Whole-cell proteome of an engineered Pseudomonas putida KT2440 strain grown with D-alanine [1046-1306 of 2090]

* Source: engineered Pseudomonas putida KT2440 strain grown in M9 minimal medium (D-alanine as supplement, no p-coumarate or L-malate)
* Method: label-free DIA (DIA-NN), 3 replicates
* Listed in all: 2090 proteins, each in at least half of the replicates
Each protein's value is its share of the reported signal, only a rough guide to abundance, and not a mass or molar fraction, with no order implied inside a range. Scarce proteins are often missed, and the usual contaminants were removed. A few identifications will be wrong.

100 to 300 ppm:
Cell division ATP-binding protein FtsE (ftsE) [Q88CS0]; gacA [Q88FJ6]; Basic-amino-acid specific porin OprD (oprD) [Q88NK1]; Homocysteine S-methyltransferase family protein (PP_0658) [Q88Q40]; AotO-related protein (PP_1104) [Q88NV0]; Probable transcriptional regulatory protein PP_1214 (PP_1214) [Q88NJ3]; NADH-dependent flavin oxidoreductase, Oye family (PP_2486) [Q88K07]; Magnesium chelatase, subunit ChII (PP_3506) [Q88H59]; Non-ribosomal peptide synthetase (PP_3788) [Q88GD6]; Hydrolase, isochorismatase family (PP_3806) [Q88GB8]; Enzyme (PP_4315) [Q88EY5]; PydP transporter, NCS1 nucleoside transporter family (pydP) [Q88FQ2]; Selenocysteyl-tRNA-specific translation elongation factor (selB) [Q88QJ7]; Tol-Pal system protein TolQ (tolQ) [Q88NI8].

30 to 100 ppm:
aapQ [Q88NB4]; Agmatine deiminase (aguA) [Q88R68]; Broad specificity amino-acid racemase (alr) [Q88GJ9]; Anhydro-N-acetylmuramic acid kinase (anmK) [Q88QQ4]; Arginine/ornithine transport ATP-binding protein AotP (aotP) [Q88R51]; Acetylornithine deacetylase (argE) [Q88CJ5]; Shikimate dehydrogenase (NADP(+)) (aroE) [Q88RQ5]; Biotin synthase (bioB) [Q88QX2]; Bkd operon transcriptional regulator (bkdR) [Q88EQ3]; P-type Zn(2+) transporter (cadA-III) [Q88CP1]; Cytochrome c-type biogenesis protein CcmE (ccmE) [Q88EX9]; cytochrome-c oxidase (ccoN-I) [Q88F49]; Cbb3-type cytochrome c oxidase subunit (ccoP-II) [Q88F41]; cheW [Q88EX0]; Response regulator for chemotactic signal transduction (cheY) [Q88EW2]; Ubiquinol oxidase subunit I, cyanide insensitive (cioA) [Q88E17]; Small-conductance mechanosensitive channel (cmpX) [Q88L48]; Dephospho-CoA kinase (coaE) [Q88Q65]; DNA-binding transcriptional dual regulator (crp) [Q88QR4]; Iron-sulfur cluster assembly protein CyaY (cyaY) [Q88CF6]; Sulfate/thiosulfate import ATP-binding protein CysA (cysA) [Q88CL2]; Cysteine synthase (cysM) [Q88MC0]; 3'(2'),5'-bisphosphate nucleotidase CysQ (cysQ) [Q88R73]; Succinyl-diaminopimelate desuccinylase (dapE) [Q88MP5]; ATP-dependent RNA helicase, specific for 23S rRNA (dbpA) [Q88D75].
C4-dicarboxylate transport transcriptional regulatory protein (dctD-II) [Q88NY7]; Cell division protein (dedD) [Q88LD7]; Dipeptide ABC transporter-putative membrane subunit (dppB) [Q88PG9]; ABC-type dipeptide transporter (dppF) [Q88PH2]; GTPase Era (era) [Q88MY4]; 3-hydroxyacyl-CoA dehydrogenase type-2 (fadBA) [Q88KS5]; 2,4-dienoyl-CoA reductase (fadH) [Q88LC7]; Iron(III) iron ABC transporter, periplasmic iron-binding protein (fbpA) [Q88CI5]; Dihydrofolate reductase (folA) [Q88CP8]; Dihydrofolate synthase/folylpolyglutamate synthase (folC) [Q88LD8]; Dihydromonapterin reductase (folM) [Q88E36]; Dihydropteroate synthase (folP) [Q88DV2]; phosphoenolpyruvate--protein phosphotransferase (fruB) [Q88PQ5]; Peptidoglycan D,D-transpeptidase FtsI (ftsI) [Q88N82]; Aspartyl/glutamyl-tRNA(Asn/Gln) amidotransferase subunit C (gatC) [Q88PB8]; Glycogen synthase (glgA) [Q88FN9]; Guanylate kinase (gmk) [Q88C87]; Glutathione S-transferase reducing arsenate to arsenite (gstB) [Q88LN5]; Ferrochelatase (hemH) [Q88PV4]; HTH-type transcriptional regulator HexR (hexR) [Q88P32]; High frequency lysogenization protein HflD homolog (hflD) [Q88FR8]; Phosphoribosyl-AMP cyclohydrolase (hisI) [Q88D15]; Glycerate dehydrogenase (hprA) [Q88PT6]; Protease HtpX (htpX) [Q88LQ8]; Histidine utilization repressor (hutC) [Q88CZ4].
Hydroxypyruvate isomerase (hyi) [Q88F02]; Integration host factor subunit beta (ihfB) [P0A128]; L-threonine dehydratase (ilvA-II) [Q88CN1]; Iron-binding protein IscA (iscA) [Q88PK6]; Donor of Fe2+ and regulator of cysteine desulfurase activity (iscX) [Q88PK2]; 2-C-methyl-D-erythritol 2,4-cyclodiphosphate synthase (ispF) [Q88MF3]; kdtA [Q88D99]; Octanoyltransferase (lipB) [Q88DM4]; Methylglutaconyl-CoA hydratase (liuC) [Q88FM3]; Lipopolysaccharide export system protein LptC (lptC) [Q88P97]; Lipid-A-disaccharide synthase (lpxB) [Q88MG7]; UDP-3-O-acylglucosamine N-acyltransferase (lpxD) [Q88MH0]; Maltose acetyltransferase (maa) [Q88CL7]; Methionine import ATP-binding protein MetN 1 (metN1) [Q88RL5]; HTH-type transcriptional regulator MetR (metR-I) [Q88NZ0]; Methionine biosynthesis protein MetW (metW) [Q88CT2]; Homoserine O-succinyltransferase (metXS) [Q88CT3]; tRNA dimethylallyltransferase (miaA) [Q88DD2]; tRNA modification GTPase MnmE (mnmE) [P0A175]; Cyclic pyranopterin monophosphate synthase (moaC) [Q88NC0]; Penicillin-binding protein 1B (mrcB) [Q88DY5]; Large-conductance mechanosensitive channel (mscL) [Q88E23]; UDP-N-acetylglucosamine--N-acetylmuramyl-(pentapeptide) pyrophosphoryl-undecaprenol N-acetylglucosamine transferase (murG) [Q88N76]; DNA mismatch repair protein MutL (mutL) [Q88DD1]; ntrC [Q88CY1].
Oligoribonuclease (orn) [Q88DC5]; Transcription regulatory protein (Pca regulon) (pcaR) [Q88N41]; Poly(A) polymerase I (pcnB) [Q88DX1]; phaC [Q88D23]; histidine kinase (phoQ) [Q88NM0]; Phosphate-specific transport system accessory protein PhoU (phoU) [Q88C58]; Protein PilJ (pilJ) [Q88D39]; Putrescine-binding periplasmic protein (potF-IV) [Q88C42]; Uncharacterized protein PP_0002 (PP_0002) [P0A149]; Lipoprotein (PP_0139) [Q88RJ0]; GGDEF domain protein (PP_0165) [Q88RG5]; Uncharacterized protein (PP_0182) [Q88RE8]; Dipeptidase (PP_0203) [Q88RC9]; Response regulator (PP_0215) [Q88RB8]; serine O-acetyltransferase (PP_0228) [Q88RA5]; Uncharacterized protein (PP_0430) [Q88QQ8]; dTDP-4-dehydrorhamnose reductase (PP_0500) [Q88QJ2]; NAD-dependent epimerase/dehydratase family protein (PP_0501) [Q88QJ1]; Lipoprotein (PP_0512) [Q88QI1]; NAD(P)-binding domain-containing protein (PP_0550) [Q88QE4]; Paraquat-inducible protein B (PP_0599) [Q88Q96]; Amidase family protein (PP_0613) [Q88Q82]; N-carbamoyl-beta-alanine amidohydrolase/allantoine amidohydrolase 1 (PP_0614) [Q88Q81]; Chromosome partitioning protein (PP_0694) [Q88Q04]; Phospholipid/glycerol acyltransferase domain-containing protein (PP_0756) [Q88PU2].
Glutathione peroxidase (PP_0777) [Q88PS1]; Thymidine phosphorylase (PP_0788) [Q88PR0]; Membrane fusion protein (MFP) family protein (PP_0803) [Q88PP5]; Lipid/polyisoprenoid-binding YceI-like domain-containing protein (PP_0891) [Q88PF9]; Carbon-nitrogen hydrolase family protein (PP_0939) [Q88PB1]; SnoaL-like domain-containing protein (PP_0971) [Q88P82]; Transcriptional regulator, PadR family (PP_1057) [Q88NZ6]; Synthetase (PP_1111) [Q88NU3]; Hydrolase (PP_1126) [Q88NS8]; FAD-dependent protein C-terminal domain-containing protein (PP_1134) [Q88NS1]; 3-hydroxyisobutyrate dehydrogenase family protein (PP_1143) [Q88NR2]; Oxidoreductase, short-chain dehydrogenase/reductase family (PP_1274) [Q88ND8]; 8-oxo-dGTP diphosphatase (PP_1348) [Q88N67]; NAD-binding protein (PP_1392) [Q88N24]; Chemotaxis protein CheA (PP_1492) [Q88MS6]; Flavohemoglobin expression-modulating QEGLA motif protein (PP_1499) [Q88MS0]; OmpA family protein (PP_1502) [Q88MR7]; Transcriptional regulator, Cro/CI family (PP_1549) [Q88MM2]; Cytochrome C (PP_1659) [Q88MB5]; Transcriptional regulator, Cro/CI family (PP_1716) [Q88M58]; TenA family transcriptional regulator (PP_1762) [Q88M13]; Lipopolysaccharide ABC export system, ATP-binding protein (PP_1779) [Q88LZ7]; Acylneuraminate cytidylyltransferase (PP_1790) [Q88LY6]; Uncharacterized protein (PP_1795) [Q88LY1]; Oxidoreductase, short chain dehydrogenase/reductase family (PP_1946) [Q88LI6].
DUF1285 domain-containing protein (PP_1971) [Q88LG2]; PAS/PAC/GAF sensor-containing diguanylate cyclase/phosphodiesterase (PP_1983) [Q88LF0]; DUF2797 domain-containing protein (PP_2016) [Q88LB9]; BNR domain protein (PP_2018) [Q88LB7]; Multidrug efflux RND transporter (PP_2065) [Q88L70]; DUF1653 domain-containing protein (PP_2138) [Q88L00]; PasA protein (PP_2140) [Q88KZ8]; histidine kinase (PP_2356) [Q88KD4]; RNA 2',3'-cyclic phosphodiesterase (PP_2424) [Q88K67]; SPOR domain-containing protein (PP_2449) [Q88K43]; Lipoprotein (PP_2462) [Q88K30]; GAF domain/GGDEF domain protein (PP_2505) [Q88JY8]; Probable transcriptional regulatory protein PP_2550 (PP_2550) [Q88JU7]; Acetyltransferase, GNAT family (PP_2583) [Q88JR6]; Hydratase/decarboxylase (PP_2652) [Q88JJ7]; Uncharacterized protein (PP_2874) [Q88IX5]; Response regulator (PP_2942) [Q88IQ7]; Carbon-nitrogen hydrolase family protein (PP_3019) [Q88II0]; Type VI secretion system baseplate subunit TssF (PP_3097) [Q88IA2]; Uncharacterized protein (PP_3104) [Q88I95]; Transferase (PP_3134) [Q88I67]; Acetyltransferase, GNAT family (PP_3289) [Q88HR4]; Transposase (PP_3501) [Q877J9]; Transcriptional regulator, GntR family (PP_3603) [Q88GW4]; PhnB-like domain-containing protein (PP_3629) [Q88GT8].
Sulfonate ABC transporter, periplasmic sulfonate-binding protein (PP_3636) [Q88GT2]; Transcriptional regulator, GntR family (PP_3649) [Q88GR9]; Polyamine ABC transporter, periplasmic polyamine-binding protein (PP_3814) [Q88GB0]; DUF1883 domain-containing protein (PP_3825) [Q88GA0]; Glycoside hydrolase (PP_4041) [Q88FP8]; DUF2934 domain-containing protein (PP_4054) [Q88FN5]; Transcriptional regulator, GntR family (PP_4197) [Q88FA1]; Lipoprotein (PP_4199) [Q88F99]; Solute-binding protein family 3/N-terminal domain-containing protein (PP_4200) [Q88F98]; Anti-sigma F factor antagonist (PP_4364) [Q88ET9]; Topoisomerase II (PP_4476) [Q88EI6]; Transcriptional regulator, MarR family (PP_4515) [Q88EF0]; Transcriptional regulator, LysR family (PP_4539) [Q88EC7]; VWA domain-containing protein (PP_4574) [Q88E92]; Aminotransferase (PP_4692) [Q88DX6]; RNA binding protein (PP_4720) [Q88DU9]; Amino acid ABC transporter, periplasmic amino acid-binding protein (PP_4748) [Q88DS5]; DUF2076 domain-containing protein (PP_4770) [Q88DQ3]; Zinc finger/thioredoxin putative domain-containing protein (PP_4819) [Q88DK6]; Phosphate starvation-inducible protein, PSIF (PP_4851) [Q88DH4]; Histidine kinase (PP_4910) [Q88DB7]; Outer membrane efflux protein (PP_4923) [Q88DA4]; Glycosyl transferase (PP_4938) [Q88D89]; Glycosyltransferase family 2 protein (PP_4939) [Q88D88]; Glycosyltransferase (PP_4940) [Q88D87].
Gamma-butyrobetaine hydroxylase-like N-terminal domain-containing protein (PP_5002) [Q88D26]; ParA family protein (PP_5070) [Q88CW0]; Cell division protein (PP_5090) [Q88CU0]; DUF4426 domain-containing protein (PP_5099) [Q88CT1]; dITP/XTP pyrophosphatase (PP_5100) [Q88CT0]; Predicted Zn-dependent peptidases (PP_5113) [Q88CR7]; NRDE family protein (PP_5144) [Q88CN6]; Alcohol dehydrogenase, zinc-containing (PP_5210) [Q88CH1]; DUF484 family protein (PP_5229) [Q88CF2]; Acetyltransferase, GNAT family (PP_5345) [Q88C38]; Metal-binding protein (PP_5378) [Q88C05]; Coenzyme PQQ synthesis protein B (pqqB) [Q88QV5]; Pyrroloquinoline-quinone synthase (pqqC) [Q88QV6]; Peptide chain release factor 1 (prfA) [Q88PW5]; Ribosomal protein L11 methyltransferase (prmA) [Q88DK7]; Peptidyl-tRNA hydrolase (pth) [Q88PX8]; HTH-type transcriptional regulator PtxS (ptxS) [Q88HH7]; 5-hydroxyisourate hydrolase (pucM) [Q88F14]; Phosphoribosylglycinamide formyltransferase (purN) [Q88MB0]; 5-oxoprolinase subunit A 2 (pxpA2) [Q88E89]; DNA repair protein RadA (radA) [Q88E24]; Ribosome-associated ATPase (rbbA) [Q88CH4]; Ribosome-binding factor A (rbfA) [Q88DV8]; ATP-dependent DNA helicase RecG (recG) [Q88C73]; DNA helicase RecQ (recQ) [Q88EE9].
ATP-dependent RNA helicase RhlB (rhlB) [Q88NB7]; DEAD-box ATP-dependent RNA helicase RhpA (rhlE-I) [Q88DQ7]; Riboflavin synthase (ribE) [Q88QH8]; 23S rRNA (guanosine-2'-O-)-methyltransferase RlmB (rlmB) [Q88DE7]; Ribosomal RNA large subunit methyltransferase E (rlmE) [Q88DV0]; rmlC [Q88LZ4]; Ribonuclease 3 (rnc) [Q88MY5]; Ribonuclease D (rnd) [Q88E75]; Ribonuclease T (rnt) [Q88NW8]; RNA polymerase sigma factor (rpoE) [Q88MZ1]; Ribosomal RNA small subunit methyltransferase A (rsmA) [Q88QT6]; Ribosomal RNA small subunit methyltransferase C (rsmC) [Q88PT7]; Ribosomal RNA small subunit methyltransferase G (rsmG) [P0A124]; rubB [Q88C69]; Holliday junction branch migration complex subunit RuvB (ruvB) [Q88NJ0]; Exodeoxyribonuclease I (sbcB) [Q88N51]; tRNA 2-selenouridine synthase (selU) [Q88PM7]; Phosphohistidine phosphatase SixA (sixA) [Q88FD1]; SsrA-binding protein (smpB) [Q88DT6]; ClpXP protease specificity-enhancing factor (sspB) [Q88N91]; Trans-aconitate methyltransferase (tam) [Q88JV2]; Thiamine-phosphate synthase (thiE) [Q88DP1]; Glycine oxidase (thiO) [Q88Q83]; Homoserine kinase (thrB) [Q88RK8]; Malto-oligosyltrehalose trehalohydrolase (treZ) [Q88FN8].
tRNA uridine(34) hydroxylase (trhO) [Q88M17]; Trk system potassium uptake protein TrkA (trkA) [Q88RR4]; tRNA (guanine-N(7)-)-methyltransferase (trmB) [Q88CS7]; tRNA pseudouridine synthase D (truD) [Q88MF2]; BolA family protein (ttg2F) [Q88P89]; Probable efflux pump membrane transporter TtgB (ttgB) [Q88N31]; 3-octaprenyl-4-hydroxybenzoate carboxy-lyase (ubiD) [Q88CG8]; 2-octaprenyl-6-methoxyphenyl hydroxylase (ubiH) [Q88CI2]; UvrABC system protein B (uvrB) [Q88LF9]; lipopolysaccharide heptosyltransferase II (waaF) [Q88QZ3]; Polysaccharide biosynthesis protein (wbpM) [Q88LX2]; wrbA [Q88MC9]; Probable biofilm formation methyltransferase WspC (wspC) [Q88MS8]; Exodeoxyribonuclease 7 small subunit (xseB) [Q88QG5]; ABC transporter-ATP binding subunit (yadG) [Q88LN4]; Flagellar brake protein YcgR (ycgR) [Q88EQ6]; Predicted polyamine ABC transporter, ATP-binding protein (ydcT) [Q88MT4]; Conserved protein with NAD(P)-binding Rossmann-fold domain (yfcH) [Q88PV5]; Probable ATP-binding protein YheS (yheS) [Q88RD6]; OsmC family protein (yhfA) [Q88QR3]; Nitronate monooxygenase (yrpB) [Q88G98]; Glucose-6-phosphate 1-dehydrogenase (zwfA) [Q88P31].